## Erythropoietin receptor (Epor) in Mus musculus

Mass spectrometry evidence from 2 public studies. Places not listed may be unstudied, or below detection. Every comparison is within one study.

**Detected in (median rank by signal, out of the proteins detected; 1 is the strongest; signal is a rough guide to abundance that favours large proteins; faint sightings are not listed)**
Ba/F3 cells [rank 1300 of 5700 (1 study)]

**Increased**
Lin-negative leukemia stem cells sorted from spleens of leukemic mice; Slc6a6 (TauT) knockout vs wild type: 2.3x (n=5)

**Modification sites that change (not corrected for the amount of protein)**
S419 phosphorylation (P14753): mouse Ba/F3 pro-B cells expressing JAK2; JAK2 V617F vs wild-type JAK2, both untreated: 2.9x higher (n=4)
S419 phosphorylation (P14753): mouse Ba/F3 pro-B cells expressing JAK2 V617F; Ybx1 shRNA knockdown vs non-targeting shRNA: 1.9x lower (n=4)
S421 phosphorylation (P14753): mouse Ba/F3 pro-B cells expressing JAK2; JAK2 V617F vs wild-type JAK2, both untreated: 3.1x higher (n=4)
S421 phosphorylation (P14753): mouse Ba/F3 pro-B cells expressing JAK2 V617F; MEK inhibitor vs DMSO: 3.2x lower (n=4)
S421 phosphorylation (P14753): mouse Ba/F3 pro-B cells expressing JAK2 V617F; Ybx1 shRNA knockdown vs non-targeting shRNA: 1.8x lower (n=4)
T447 phosphorylation (P14753): mouse Ba/F3 pro-B cells expressing JAK2 V617F; Ybx1 shRNA knockdown vs non-targeting shRNA: 1.7x lower (n=4)